# Homo sapiens ELL-associated factor 2 (EAF2) [Q96CJ1]

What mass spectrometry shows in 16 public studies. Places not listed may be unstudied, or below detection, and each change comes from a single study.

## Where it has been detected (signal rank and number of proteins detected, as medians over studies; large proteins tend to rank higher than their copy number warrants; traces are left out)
• lymphoma cell lines | #4400 of 9100 (1 study)
• Merkel cell carcinoma xenograft tumor (Homo sapiens with Mus musculus) | #5000 of 11000 (1 study)
• MM.1S cells | #4500 of 7600 (2 studies, 4500 to 4600)
• Ramos cells | #4400 of 6800 (1 study)
• OCI-Ly1 cells | #5200 of 7900 (1 study)
• OPM-2 cells | #5300 of 8100 (1 study)
• SK-MEL-28 cells | #7300 of 11000 (1 study)

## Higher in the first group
• human HEK293T cells | MG132 vs DMSO in complete medium | 2.5-fold (n=4)
• human HEK293T cells | MLN4924 vs DMSO in complete medium | 1.7-fold (n=4)
• human HEK293T cells | MG132 vs DMSO in cysteine-free medium | 2-fold (n=4)
• human HEK293T cells | MLN4924 vs DMSO in cysteine-free medium | 1.7-fold (n=4)

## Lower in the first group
• human HEK cells with inducible His-tagged SPG7 | doxycycline-induced SPG7 E409Q vs uninduced (DMSO) | 1.7-fold (n=5)
• human NCI-H1944 lung adenocarcinoma cells | IFN-γ (48 h) vs no IFN-γ, both with PTP4A1 siRNA | 1.4-fold (n=3)
• human OCI-Ly7 diffuse large B cell lymphoma cells | EZH2 inhibitor vs DMSO | 1.6-fold (n=4)
• human U937 promonocytic cells | DON plus prostratin vs untreated | 1.3-fold (n=3)

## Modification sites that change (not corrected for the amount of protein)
• S144 phosphorylation (Q96CJ1): human pluripotent stem cells differentiating into cerebral organoids | 4 days vs 0 min of differentiation | 1.8-fold lower (n=4)
• S144 phosphorylation (Q96CJ1): human pluripotent stem cells differentiating into cerebral organoids | 8 days vs 0 min of differentiation | 2-fold lower (n=4)
• S154 phosphorylation (Q96CJ1): human ML-1 cells | 10% serum (10 min) vs untreated | 22-fold lower (n=4)
• S154 phosphorylation (Q96CJ1): human pluripotent stem cells differentiating into cerebral organoids | 8 days vs 0 min of differentiation | 1.4-fold lower (n=4)
• S22 phosphorylation (Q96CJ1): human BL-2 Burkitt lymphoma cells | 30 min anti-IgM stimulation vs unstimulated, both with DMSO solvent | 2.6-fold lower (n=2)